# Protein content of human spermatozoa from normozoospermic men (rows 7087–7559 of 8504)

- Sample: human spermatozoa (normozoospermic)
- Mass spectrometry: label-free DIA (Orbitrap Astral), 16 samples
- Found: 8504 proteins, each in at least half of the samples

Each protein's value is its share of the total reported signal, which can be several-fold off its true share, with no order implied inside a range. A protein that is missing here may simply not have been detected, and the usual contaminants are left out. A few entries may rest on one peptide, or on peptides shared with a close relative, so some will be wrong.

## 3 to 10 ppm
Gene	Protein name
AAMDC	Mth938 domain-containing protein
AAR2	Protein AAR2 homolog
ABCB9	ABC-type oligopeptide transporter ABCB9
ABHD14A	Protein ABHD14A
ABO	Histo-blood group ABO system transferase
ABRAXAS1	BRCA1-A complex subunit Abraxas 1
ACAD10	Acyl-CoA dehydrogenase family member 10
ACSBG1	Long-chain-fatty-acid--CoA ligase ACSBG1
ACSM3	Acyl-coenzyme A synthetase ACSM3, mitochondrial
ADAR	Double-stranded RNA-specific adenosine deaminase
ADCY2	Adenylate cyclase type 2
ADGRE5	Adhesion G protein-coupled receptor E5
AHCTF1	Protein ELYS
AIFM2	Ferroptosis suppressor protein 1
AKAP7	A-kinase anchor protein 7 isoforms alpha and beta
ALKBH8	tRNA (carboxymethyluridine(34)-5-O)-methyltransferase ALKBH8
ALOXE3	Hydroperoxide isomerase ALOXE3
ALYREF	THO complex subunit 4
ANGPTL4	Angiopoietin-related protein 4
ANKRD49	Ankyrin repeat domain-containing protein 49
ANKRD50	Ankyrin repeat domain-containing protein 50
ANXA9	Annexin A9
AP3B2	AP-3 complex subunit beta-2
ARG1	Arginase-1
ARHGDIB	Rho GDP-dissociation inhibitor 2
ARHGEF38	Rho guanine nucleotide exchange factor 38
ARID2	AT-rich interactive domain-containing protein 2
ARL13B	ADP-ribosylation factor-like protein 13B
ASB9	Ankyrin repeat and SOCS box protein 9
ASGR1	Asialoglycoprotein receptor 1
ATAD2	ATPase family AAA domain-containing protein 2
ATG4D	Cysteine protease ATG4D
ATP6V0A4	V-type proton ATPase 116 kDa subunit a 4
ATP7A	Copper-transporting ATPase 1
ATP9B	Probable phospholipid-transporting ATPase IIB
ATRIP	ATR-interacting protein
ATXN2	Ataxin-2
ATXN2L	Ataxin-2-like protein
B3GNT3	N-acetyllactosaminide beta-1,3-N-acetylglucosaminyltransferase 3
BBS10	BBSome complex assembly protein BBS10
BCL2L13	Bcl-2-like protein 13
BIRC2	Baculoviral IAP repeat-containing protein 2
BLOC1S4	Biogenesis of lysosome-related organelles complex 1 subunit 4
BLOC1S6	Biogenesis of lysosome-related organelles complex 1 subunit 6
BOLA1	BolA-like protein 1
BOLA3	BolA-like protein 3
C10orf90	(E2-independent) E3 ubiquitin-conjugating enzyme FATS
C1orf87	Uncharacterized protein C1orf87
C1QL4	Complement C1q-like protein 4
C4orf51	Uncharacterized protein C4orf51
C9orf153	Uncharacterized protein C9orf153
CACUL1	CDK2-associated and cullin domain-containing protein 1
CAMKK1	Calcium/calmodulin-dependent protein kinase kinase 1
CARD6	Caspase recruitment domain-containing protein 6
CASP10	Caspase-10
CBLB	E3 ubiquitin-protein ligase CBL-B
CCDC179	Coiled-coil domain-containing protein 179
CCDC185	Coiled-coil domain-containing protein 185
CCDC197	Uncharacterized protein CCDC197
CCM2	Cerebral cavernous malformations 2 protein
CCNL1	Cyclin-L1
CCSER2	Serine-rich coiled-coil domain-containing protein 2
CD109	CD109 antigen
CD40	Tumor necrosis factor receptor superfamily member 5
CDC27	Cell division cycle protein 27 homolog
CDK17	Cyclin-dependent kinase 17
CDK19	Cyclin-dependent kinase 19
CDK7	Cyclin-dependent kinase 7
CDK9	Cyclin-dependent kinase 9
CDKN2AIP	CDKN2A-interacting protein
CDKN2C	Cyclin-dependent kinase 4 inhibitor C
CELF2	CUGBP Elav-like family member 2
CENPS	Centromere protein S
CENPV	Centromere protein V
CEP128	Centrosomal protein of 128 kDa
CEP63	Centrosomal protein of 63 kDa
CHCHD2	Coiled-coil-helix-coiled-coil-helix domain-containing protein 2
CHD4	Chromodomain-helicase-DNA-binding protein 4
CHI3L1	Chitinase-3-like protein 1
CHN1	N-chimaerin
CHPF2	Chondroitin sulfate glucuronyltransferase
CHST15	Carbohydrate sulfotransferase 15
CHURC1	Protein Churchill
CIB4	Calcium and integrin-binding family member 4
CKM	Creatine kinase M-type
CLDN4	Claudin-4
CLSTN3	Calsyntenin-3
CMIP	C-Maf-inducing protein
CNPY4	Protein canopy homolog 4
CNTNAP3	Contactin-associated protein-like 3
COL9A1	Collagen alpha-1(IX) chain
COQ7	NADPH-dependent 3-demethoxyubiquinone 3-hydroxylase, mitochondrial
COQ8A	Atypical kinase COQ8A, mitochondrial
COX10	Protoheme IX farnesyltransferase, mitochondrial
COX18	Cytochrome c oxidase assembly protein COX18, mitochondrial
CPEB3	Cytoplasmic polyadenylation element-binding protein 3
CPNE2	Copine-2
CPSF7	Cleavage and polyadenylation specificity factor subunit 7
CREBBP	CREB-binding protein
CRISPLD1	Cysteine-rich secretory protein LCCL domain-containing 1
CRLF1	Cytokine receptor-like factor 1
CRMP1	Dihydropyrimidinase-related protein 1
CRNKL1	Crooked neck-like protein 1
CSGALNACT2	Chondroitin sulfate N-acetylgalactosaminyltransferase 2
CTAGE6	cTAGE family member 6
CTIF	CBP80/20-dependent translation initiation factor
CTSV	Cathepsin L2
CWH43	PGAP2-interacting protein
CYP4F3	Cytochrome P450 4F3
DAAM1	Disheveled-associated activator of morphogenesis 1
DAPK3	Death-associated protein kinase 3
DCAF12	DDB1- and CUL4-associated factor 12
DCAF16	DDB1- and CUL4-associated factor 16
DCN	Decorin
DCST1	E3 ubiquitin-protein ligase DCST1
DCUN1D4	DCN1-like protein 4
DGKQ	Diacylglycerol kinase theta
DHFR	Dihydrofolate reductase
DNAAF6	Dynein axonemal assembly factor 6
DNAJB12	DnaJ homolog subfamily B member 12
DNAJC25	DnaJ homolog subfamily C member 25
DNMBP	Dynamin-binding protein
DNMT1	DNA (cytosine-5)-methyltransferase 1
DOLK	Dolichol kinase
DPY19L1	Protein C-mannosyl-transferase DPY19L1
DPYD	Dihydropyrimidine dehydrogenase [NADP(+)]
DPYSL4	Dihydropyrimidinase-related protein 4
DSC2	Desmocollin-2
ECHDC3	Enoyl-CoA hydratase domain-containing protein 3, mitochondrial
EDEM2	ER degradation-enhancing alpha-mannosidase-like protein 2
EDRF1	Erythroid differentiation-related factor 1
EGFL7	Epidermal growth factor-like protein 7
EML1	Echinoderm microtubule-associated protein-like 1
ENPP1	Ectonucleotide pyrophosphatase/phosphodiesterase family member 1
EPG5	Ectopic P granules protein 5 homolog
EPM2A	Laforin
EPPIN	Eppin
EPX	Eosinophil peroxidase
ERC1	ELKS/Rab6-interacting/CAST family member 1
FAM13A	Protein FAM13A
FAM161B	Protein FAM161B
FAM47B	Protein FAM47B
FAT2	Protocadherin Fat 2
FBXL13	F-box and leucine-rich repeat protein 13
FBXO11	F-box only protein 11
FBXO25	F-box only protein 25
FBXO44	F-box only protein 44
FICD	Protein adenylyltransferase FICD
FKBPL	FK506-binding protein-like
FMN1	Formin-1
FMNL1	Formin-like protein 1
FNIP1	Folliculin-interacting protein 1
FPR1	fMet-Leu-Phe receptor
FRY	Protein furry homolog
FUT6	4-galactosyl-N-acetylglucosaminide 3-alpha-L-fucosyltransferase FUT6
GAB1	GRB2-associated-binding protein 1
GABPA	GA-binding protein alpha chain
GALNT18	Polypeptide N-acetylgalactosaminyltransferase 18
GALNT6	Polypeptide N-acetylgalactosaminyltransferase 6
GALNTL5	Inactive polypeptide N-acetylgalactosaminyltransferase-like protein 5
GAR1	H/ACA ribonucleoprotein complex subunit 1
GASK1B	Golgi-associated kinase 1B
GCC2	GRIP and coiled-coil domain-containing protein 2
GDAP1L1	Ganglioside-induced differentiation-associated protein 1-like 1
GEMIN8	Gem-associated protein 8
GFRA2	GDNF family receptor alpha-2
GIGYF1	GRB10-interacting GYF protein 1
GLYCTK	Glycerate kinase
GPAT4	Glycerol-3-phosphate acyltransferase 4
GPR137	Integral membrane protein GPR137
GREB1	Protein GREB1
GTF2H2/GTF2H2C	General transcription factor IIH subunit 2
GUF1	Translation factor GUF1, mitochondrial
HAUS3	HAUS augmin-like complex subunit 3
HCCS	Holocytochrome c-type synthase
HDDC3	Guanosine-3',5'-bis(diphosphate) 3'-pyrophosphohydrolase MESH1
HEATR3	HEAT repeat-containing protein 3
HENMT1	Small RNA 2'-O-methyltransferase
HERC5	E3 ISG15--protein ligase HERC5
HLA-DMA	HLA class II histocompatibility antigen, DM alpha chain
HMGB3	High mobility group protein B3
HMMR	Hyaluronan mediated motility receptor
HPN	Serine protease hepsin
HS3ST1	Heparan sulfate glucosamine 3-O-sulfotransferase 1
HYI	Putative hydroxypyruvate isomerase
HYPK	Huntingtin-interacting protein K
IDO1	Indoleamine 2,3-dioxygenase 1
IGF2BP2	Insulin-like growth factor 2 mRNA-binding protein 2
IGSF8	Immunoglobulin superfamily member 8
IK	Protein Red
IL18R1	Interleukin-18 receptor 1
IL1RN	Interleukin-1 receptor antagonist protein
INF2	Inverted formin-2
INTS5	Integrator complex subunit 5
IQCM	IQ domain-containing protein M
ISG20	Interferon-stimulated gene 20 kDa protein
ITGA6	Integrin alpha-6
ITGB5	Integrin beta-5
ITM2C	Integral membrane protein 2C
KBTBD4	Kelch repeat and BTB domain-containing protein 4
KBTBD8	Kelch repeat and BTB domain-containing protein 8
KCNAB2	Voltage-gated potassium channel subunit beta-2
KCTD12	BTB/POZ domain-containing protein KCTD12
KCTD9	BTB/POZ domain-containing protein KCTD9
KDM1A	Lysine-specific histone demethylase 1A
KHNYN	Protein KHNYN
KIAA0513	Uncharacterized protein KIAA0513
KIF20A	Kinesin-like protein KIF20A
KIFC1	Kinesin-like protein KIFC1
KLC3	Kinesin light chain 3
KLHL12	Kelch-like protein 12
LAMA3	Laminin subunit alpha-3
LARP4	La-related protein 4
LDLR	Low-density lipoprotein receptor
LEPROT	Leptin receptor gene-related protein
LRCH2	Leucine-rich repeat and calponin homology domain-containing protein 2
LRRC73	Leucine-rich repeat-containing protein 73
LRRC8A	Volume-regulated anion channel subunit LRRC8A
LSM14A	Protein LSM14 homolog A
LY6D	Lymphocyte antigen 6D
LY6H	Lymphocyte antigen 6H
LYNX1	Ly-6/neurotoxin-like protein 1
LYSMD2	LysM and putative peptidoglycan-binding domain-containing protein 2
LYST	Lysosomal-trafficking regulator
LZTR1	Leucine-zipper-like transcriptional regulator 1
MAGEB4	Melanoma-associated antigen B4
MAGED4	Melanoma-associated antigen D4
MANEA	Glycoprotein endo-alpha-1,2-mannosidase
MAOB	Amine oxidase [flavin-containing] B
MAP3K1	Mitogen-activated protein kinase kinase kinase 1
MAPK12	Mitogen-activated protein kinase 12
MARCHF6	E3 ubiquitin-protein ligase MARCHF6
MAST4	Microtubule-associated serine/threonine-protein kinase 4
MATN4	Matrilin-4
MDN1	Midasin
MEPCE	7SK snRNA methylphosphate capping enzyme
METTL21A	Protein N-lysine methyltransferase METTL21A
MFSD8	Major facilitator superfamily domain-containing protein 8
MGAT3	Beta-1,4-mannosyl-glycoprotein 4-beta-N-acetylglucosaminyltransferase
MGME1	Mitochondrial genome maintenance exonuclease 1
MGRN1	E3 ubiquitin-protein ligase MGRN1
MIS12	Protein MIS12 homolog
MKNK2	MAP kinase-interacting serine/threonine-protein kinase 2
MPP1	55 kDa erythrocyte membrane protein
MRPL18	Large ribosomal subunit protein uL18m
MRPL24	Large ribosomal subunit protein uL24m
MRPL44	Large ribosomal subunit protein mL44
MRPS15	Small ribosomal subunit protein uS15m
MRPS16	Small ribosomal subunit protein bS16m
MRPS23	Small ribosomal subunit protein mS23
MSANTD4	Myb/SANT-like DNA-binding domain-containing protein 4
MTA3	Metastasis-associated protein MTA3
MTHFSD	Methenyltetrahydrofolate synthase domain-containing protein
MTPAP	Poly(A) RNA polymerase, mitochondrial
MTRF1L	Peptide chain release factor 1-like, mitochondrial
MUL1	Mitochondrial ubiquitin ligase activator of NFKB 1
MYBPC3	Myosin-binding protein C, cardiac-type
MZT2B	Mitotic-spindle organizing protein 2B
NAA60	N-alpha-acetyltransferase 60
NAALADL2	Inactive N-acetylated-alpha-linked acidic dipeptidase-like protein 2
NAIP	Baculoviral IAP repeat-containing protein 1
NAT14	Probable N-acetyltransferase 14
NCAPG	Condensin complex subunit 3
NCAPG2	Condensin-2 complex subunit G2
NCAPH2	Condensin-2 complex subunit H2
NCF1B	Putative neutrophil cytosol factor 1B
NCK2	Cytoplasmic protein NCK2
NCOA4	Nuclear receptor coactivator 4
NDFIP1	NEDD4 family-interacting protein 1
NDST2	Bifunctional heparan sulfate N-deacetylase/N-sulfotransferase 2
NF2	Merlin
NFATC3	Nuclear factor of activated T-cells, cytoplasmic 3
NFIC	Nuclear factor 1 C-type
NHLRC3	NHL repeat-containing protein 3
NME2P1	Putative nucleoside diphosphate kinase
NMNAT1	Nicotinamide/nicotinic acid mononucleotide adenylyltransferase 1
NOTCH2NLB/NOTCH2NLC/NOTCH2NLA	Notch homolog 2 N-terminal-like protein B
NSUN6	tRNA (cytosine(72)-C(5))-methyltransferase NSUN6
NT5E	5'-nucleotidase
NXF1	Nuclear RNA export factor 1
NXF2	Nuclear RNA export factor 2
OAS1	2'-5'-oligoadenylate synthase 1
OBSL1	Obscurin-like protein 1
OLFML3	Olfactomedin-like protein 3
OLR1	Oxidized low-density lipoprotein receptor 1
ORC2	Origin recognition complex subunit 2
OSBPL7	Oxysterol-binding protein-related protein 7
PACSIN3	Protein kinase C and casein kinase substrate in neurons protein 3
PALLD	Palladin
PAQR8	Membrane progestin receptor beta
PARD3	Partitioning defective 3 homolog
PARG	Poly(ADP-ribose) glycohydrolase
PARVG	Gamma-parvin
PAWR	PRKC apoptosis WT1 regulator protein
PCNP	PEST proteolytic signal-containing nuclear protein
PCOLCE	Procollagen C-endopeptidase enhancer 1
PCSK6	Proprotein convertase subtilisin/kexin type 6
PDZRN3	E3 ubiquitin-protein ligase PDZRN3
PGGHG	Protein-glucosylgalactosylhydroxylysine glucosidase
PGLYRP1	Peptidoglycan recognition protein 1
PIGA	Phosphatidylinositol N-acetylglucosaminyltransferase subunit A
PIK3CD	Phosphatidylinositol 4,5-bisphosphate 3-kinase catalytic subunit delta isoform
PIK3CG	Phosphatidylinositol 4,5-bisphosphate 3-kinase catalytic subunit gamma isoform
PIK3R2	Phosphatidylinositol 3-kinase regulatory subunit beta
PIP4P2	Type 2 phosphatidylinositol 4,5-bisphosphate 4-phosphatase
PIWIL2	Piwi-like protein 2
PLA2G3	Group 3 secretory phospholipase A2
PLA2G4D	Cytosolic phospholipase A2 delta
PLCG2	1-phosphatidylinositol 4,5-bisphosphate phosphodiesterase gamma-2
PLD2	Phospholipase D2
PLD6	Mitochondrial cardiolipin hydrolase
PLEKHA3	Pleckstrin homology domain-containing family A member 3
PLIN5	Perilipin-5
POLD1	DNA polymerase delta catalytic subunit
POLR2J/POLR2J2/POLR2J3	DNA-directed RNA polymerase II subunit RPB11-a
POTEJ	POTE ankyrin domain family member J
PPIG	Peptidyl-prolyl cis-trans isomerase G
PPIL4	Peptidyl-prolyl cis-trans isomerase-like 4
PRAME	Melanoma antigen preferentially expressed in tumors
PRKCA	Protein kinase C alpha type
PSEN2	Presenilin-2
PSIP1	PC4 and SFRS1-interacting protein
PTMA	Prothymosin alpha
PTPN13	Tyrosine-protein phosphatase non-receptor type 13
PTPRD	Receptor-type tyrosine-protein phosphatase delta
PTPRE	Receptor-type tyrosine-protein phosphatase epsilon
PTRH1	Peptidyl-tRNA hydrolase
PURG	Purine-rich element-binding protein gamma
PYCARD	Apoptosis-associated speck-like protein containing a CARD
RAB12	Ras-related protein Rab-12
RAB34	Ras-related protein Rab-34
RAD1	Cell cycle checkpoint protein RAD1
RAP2C	Ras-related protein Rap-2c
RAPGEF1	Rap guanine nucleotide exchange factor 1
RASEF	Ras and EF-hand domain-containing protein
RBM39	RNA-binding protein 39
RFX2	DNA-binding protein RFX2
RHBDD1	Rhomboid-related protein 4
RHOBTB1	Rho-related BTB domain-containing protein 1
RIMBP3C/RIMBP3B	RIMS-binding protein 3C
RIOK2	Serine/threonine-protein kinase RIO2
RIT1	GTP-binding protein Rit1
RNF125	E3 ubiquitin-protein ligase RNF125
RNF151	RING finger protein 151
RNF167	E3 ubiquitin-protein ligase RNF167
RNF25	E3 ubiquitin-protein ligase RNF25
RNF38	E3 ubiquitin-protein ligase RNF38
RNF41	E3 ubiquitin-protein ligase NRDP1
RNFT1	E3 ubiquitin-protein ligase RNFT1
RNGTT	mRNA-capping enzyme
RPRD1B	Regulation of nuclear pre-mRNA domain-containing protein 1B
RPS6KA5	Ribosomal protein S6 kinase alpha-5
RTN4RL1	Reticulon-4 receptor-like 1
RUNDC1	RUN domain-containing protein 1
SAMD4B	Protein Smaug homolog 2
SATL1	Spermidine/spermine N(1)-acetyltransferase-like protein 1
SBNO1	Protein strawberry notch homolog 1
SCD5	Stearoyl-CoA desaturase 5
SELENON	Selenoprotein N
SEMA4A	Semaphorin-4A
SERPINB2	Plasminogen activator inhibitor 2
SF3B5	Splicing factor 3B subunit 5
SGO2	Shugoshin 2
SH2B1	SH2B adapter protein 1
SH3BP5L	SH3 domain-binding protein 5-like
SHFL	Shiftless antiviral inhibitor of ribosomal frameshifting protein
SHOC2	Leucine-rich repeat protein SHOC-2
SHQ1	Protein SHQ1 homolog
SIGIRR	Single Ig IL-1-related receptor
SIN3A	Paired amphipathic helix protein Sin3a
SIPA1L3	Signal-induced proliferation-associated 1-like protein 3
SIRPD	Signal-regulatory protein delta
SLC12A4	Solute carrier family 12 member 4
SLC27A6	Long-chain fatty acid transport protein 6
SLC35F2	Solute carrier family 35 member F2
SLC37A1	Glucose-6-phosphate exchanger SLC37A1
SLC4A2	Anion exchange protein 2
SMARCA1	SWI/SNF-related matrix-associated actin-dependent regulator of chromatin subfamily A member 1
SMARCA2	SWI/SNF-related matrix-associated actin-dependent regulator of chromatin subfamily A member 2
SMARCC1	SWI/SNF complex subunit SMARCC1
SMC5	Structural maintenance of chromosomes protein 5
SMG6	Telomerase-binding protein EST1A
SNRPA1	U2 small nuclear ribonucleoprotein A'
SNTB2	Beta-2-syntrophin
SNX13	Sorting nexin-13
SNX14	Sorting nexin-14
SNX25	Sorting nexin-25
SNX7	Sorting nexin-7
SOWAHB	Ankyrin repeat domain-containing protein SOWAHB
SP100	Nuclear autoantigen Sp-100
SPARCL1	SPARC-like protein 1
SPATA2	Spermatogenesis-associated protein 2
SPATA46	Spermatogenesis-associated protein 46
SPDL1	Protein Spindly
SRBD1	S1 RNA-binding domain-containing protein 1
SRGAP2	SLIT-ROBO Rho GTPase-activating protein 2
ST3GAL4	CMP-N-acetylneuraminate-beta-galactosamide-alpha-2,3-sialyltransferase 4
STRBP	Spermatid perinuclear RNA-binding protein
STYK1	Tyrosine-protein kinase STYK1
SUV39H2	Histone-lysine N-methyltransferase SUV39H2
SYCE1	Synaptonemal complex central element protein 1
SYNE3	Nesprin-3
TANC1	Protein TANC1
TBC1D22A	TBC1 domain family member 22A
TBC1D32	Protein broad-minded
TCFL5	Transcription factor-like 5 protein
TENT5A	Terminal nucleotidyltransferase 5A
TEP1	Telomerase protein component 1
TGFBR1	TGF-beta receptor type-1
THRAP3	Thyroid hormone receptor-associated protein 3
THYN1	Thymocyte nuclear protein 1
TINAGL1	Tubulointerstitial nephritis antigen-like
TLE5	TLE family member 5
TLN2	Talin-2
TMCC1	Transmembrane and coiled-coil domains protein 1
TMEM104	Transmembrane protein 104
TMEM126B	Complex I assembly factor TMEM126B, mitochondrial
TMEM141	Transmembrane protein 141
TMEM202	Transmembrane protein 202
TMEM220	Transmembrane protein 220
TMEM63B	Mechanosensitive cation channel TMEM63B
TMPRSS11E	Transmembrane protease serine 11E
TMT1B	Thiol S-methyltransferase TMT1B
TMTC4	Protein O-mannosyl-transferase TMTC4
TNFAIP3	Tumor necrosis factor alpha-induced protein 3
TNIP1	TNFAIP3-interacting protein 1
TOR3A	Torsin-3A
TPGS1	Tubulin polyglutamylase complex subunit 1
TPR	Nucleoprotein TPR
TRAF5	TNF receptor-associated factor 5
TRAPPC14	Trafficking protein particle complex subunit 14
TRIM22	E3 ubiquitin-protein ligase TRIM22
TRIM27	Zinc finger protein RFP
TRIP6	Thyroid receptor-interacting protein 6
TSPAN14	Tetraspanin-14
TSPAN5	Tetraspanin-5
TTC17	Tetratricopeptide repeat protein 17
TUBGCP5	Gamma-tubulin complex component 5
TUBGCP6	Gamma-tubulin complex component 6
TXNDC11	Thioredoxin domain-containing protein 11
TXNL4A	Thioredoxin-like protein 4A
TYSND1	Peroxisomal leader peptide-processing protease
UBL4A	Ubiquitin-like protein 4A
UBQLN4	Ubiquilin-4
UIMC1	BRCA1-A complex subunit RAP80
ULK1	Serine/threonine-protein kinase ULK1
UNK	RING finger protein unkempt homolog
UPF3A	Regulator of nonsense transcripts 3A
USP27X/USP22	Ubiquitin carboxyl-terminal hydrolase 27
USP38	Ubiquitin carboxyl-terminal hydrolase 38
UVSSA	UV-stimulated scaffold protein A
VMA21	Vacuolar ATPase assembly integral membrane protein VMA21
VWA2	von Willebrand factor A domain-containing protein 2
WDR73	Integrator complex assembly factor WDR73
WFDC3	WAP four-disulfide core domain protein 3
WRNIP1	ATPase WRNIP1
XIAP	E3 ubiquitin-protein ligase XIAP
XRCC1	DNA repair protein XRCC1
XRN2	5'-3' exoribonuclease 2
YEATS4	YEATS domain-containing protein 4
YRDC	Threonylcarbamoyl-AMP synthase
ZC3H11A	Zinc finger CCCH domain-containing protein 11A
ZC3H14	Zinc finger CCCH domain-containing protein 14
ZC3H18	Zinc finger CCCH domain-containing protein 18
ZDHHC1	Palmitoyltransferase ZDHHC1
ZDHHC21	Palmitoyltransferase ZDHHC21
ZFAND4	AN1-type zinc finger protein 4
ZFR	Zinc finger RNA-binding protein
ZFYVE1	Zinc finger FYVE domain-containing protein 1
ZMYM2	Zinc finger MYM-type protein 2
ZNF326	DBIRD complex subunit ZNF326
ZNF598	E3 ubiquitin-protein ligase ZNF598
ZYX	Zyxin